APZ42_034435 Adenylosuccinate synthetase, Daphnia magna

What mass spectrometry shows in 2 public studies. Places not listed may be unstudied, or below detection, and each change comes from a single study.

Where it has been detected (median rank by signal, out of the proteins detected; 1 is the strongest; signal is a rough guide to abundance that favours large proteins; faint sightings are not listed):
- gut — #930 of 5000 (1 study)
- whole body — #1500 of 4400 (1 study)
- whole organism — #1100 of 2300 (1 study)